Hordeum vulgare M0VYX8 – Uncharacterized protein

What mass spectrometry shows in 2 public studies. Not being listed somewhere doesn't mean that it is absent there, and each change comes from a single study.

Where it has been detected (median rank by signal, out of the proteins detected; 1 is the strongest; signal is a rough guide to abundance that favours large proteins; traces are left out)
* root: rank 200 of 1900 (1 study)
* shoot: rank 290 of 1800 (1 study)
* root tip: rank 790 of 3900 (1 study)

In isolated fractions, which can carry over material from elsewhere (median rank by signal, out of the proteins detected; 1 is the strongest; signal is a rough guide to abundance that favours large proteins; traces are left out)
* root tip, chromosomes: rank 500 of 3400 (1 study)
* root tip, chromosome-depleted fraction: rank 630 of 4200 (1 study)